**Pseudomonas aeruginosa holA (DNA polymerase III subunit delta) [Q9HX31]**

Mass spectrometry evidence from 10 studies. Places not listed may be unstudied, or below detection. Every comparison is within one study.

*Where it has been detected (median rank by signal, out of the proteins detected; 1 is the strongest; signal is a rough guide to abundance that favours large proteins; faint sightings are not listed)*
• cultured cells (Pseudomonas aeruginosa with Pseudomonas phage WCHPA-P1) | no. 1300 of 3400 (1 study)
• cultured cells | no. 2000 of 3300 (9 studies, middle half 1300 to 2300)
• cultured cells (Pseudomonas aeruginosa with Pseudomonas phage phiKZ) | no. 2100 of 3300 (1 study)
• intracellular in epithelial cells (Pseudomonas aeruginosa with Homo sapiens) | no. 2900 of 4200 (1 study)

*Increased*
• Pseudomonas aeruginosa cultured in LB medium to early stationary phase | oxaborole-resistant mutant 5 vs wild type | 2.5-fold (n=4)
• Pseudomonas aeruginosa cultured in LB medium to early stationary phase | oxaborole-resistant mutant 7 vs wild type | 2.8-fold (n=4)
• Pseudomonas aeruginosa cultured in LB medium to early stationary phase | oxaborole-resistant mutant 10 vs wild type | 3-fold (n=4)
• Pseudomonas aeruginosa cultured in LB medium to early stationary phase | oxaborole-resistant mutant 11 vs wild type | 3.4-fold (n=4)
• Pseudomonas aeruginosa UCBPP-PA14 cells in MOPS minimal medium | nutrient-replete growth vs 48 h nitrogen starvation | 2.6-fold (n=4)